## Bos taurus COL6A3, Collagen type VI alpha 3 chain

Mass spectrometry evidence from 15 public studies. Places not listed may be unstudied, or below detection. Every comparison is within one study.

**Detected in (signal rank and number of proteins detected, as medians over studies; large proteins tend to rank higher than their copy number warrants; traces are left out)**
* rumen epithelium; no. 10 of 3000 (1 study)
* anterior pituitary; no. 15 of 3800 (1 study)
* skeletal muscle; no. 68 of 940 (1 study)
* foodcrust; no. 44 of 230 (1 study)
* longissimus thoracis muscle; no. 85 of 600 (1 study)
* kidney; no. 510 of 5200 (1 study)
* submandibular gland; no. 580 of 3100 (1 study)
* corpus luteum; no. 490 of 1700 (1 study)
* myoblasts; no. 1100 of 4800 (1 study)
* arcuate nucleus; no. 1500 of 4300 (1 study)
* testis; no. 2300 of 4400 (1 study)

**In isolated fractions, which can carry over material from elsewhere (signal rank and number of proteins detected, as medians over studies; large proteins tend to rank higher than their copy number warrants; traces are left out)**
* oviduct, decellularized extracellular matrix; no. 12 of 2500 (1 study)
* ovarian cortex, decellularized extracellular matrix; no. 11 of 1900 (1 study)
* ovarian medulla, decellularized extracellular matrix; no. 12 of 2200 (1 study)
* endometrium, decellularized extracellular matrix; no. 15 of 1900 (1 study)
* bone, guanidine HCl extract; no. 30 of 620 (1 study)
* bone, hydroxylamine extract of residue; no. 21 of 290 (1 study)
* articular cartilage, culture medium; no. 29 of 470 (1 study)
* bone, hydroxylamine extract; no. 40 of 410 (1 study)
* heart, mitochondria; no. 250 of 3500 (1 study)

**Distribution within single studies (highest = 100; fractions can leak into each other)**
* ovarian cortex decellularized extracellular matrix 100, ovarian medulla decellularized extracellular matrix 74, oviduct decellularized extracellular matrix 71, endometrium decellularized extracellular matrix 37

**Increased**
* mechanical injury vs uninjured, in culture medium of knee articular cartilage explants from 1-2-week-old calves: 1.6× (n=3)
* injury plus cytokines vs untreated, in culture medium of knee articular cartilage explants from 1-2-week-old calves: 2× (n=3)

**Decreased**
* pregnancy month >7 vs month 1-2, in corpus luteum of German Fleckvieh dairy cows: 3.2× (n=8)

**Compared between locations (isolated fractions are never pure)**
* endometrium vs oviduct, in Bos taurus decellularized extracellular matrix: 1.9× lower (n=10)